Small molecules on skin swabs from the hip of decomposing human bodies

Dry swabs were taken from the skin of the left hip of human bodies in a forensic decomposition study. Sampling ran from placement up to about 18 days and spanned the point at which the gas-swollen body ruptures and releases fluids. Compounds were named by matching their fragment spectra to reference libraries, so only a small share of what is present gets a name.

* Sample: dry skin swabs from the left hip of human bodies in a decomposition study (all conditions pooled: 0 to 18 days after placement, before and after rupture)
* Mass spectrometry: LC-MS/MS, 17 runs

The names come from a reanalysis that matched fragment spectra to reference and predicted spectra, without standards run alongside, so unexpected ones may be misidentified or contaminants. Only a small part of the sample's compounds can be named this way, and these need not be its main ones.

name	runs seen in
Phenylpropionylglycine	9/17
Diltiazem	7/17
Desacetyldiltiazem	5/17
Phenylacetylglycine	5/17
Phe-C4:0	4/17
Azelaic acid	2/17
Glycyl-phenylalanine	2/17

Phenylacetylglycine and phenylpropionylglycine are glycine conjugates of phenylalanine breakdown products made by gut bacteria, and they are normally excreted in urine. Glycyl-phenylalanine and the phenylalanine conjugate fit the breakdown of protein and amino acids. Diltiazem, a calcium channel blocker, appears together with its metabolite desacetyldiltiazem, which most likely reflects medication taken in life rather than anything made during decay. The 17 samples are repeated swabs from only 2 bodies taken at several time points, so they are not independent individuals.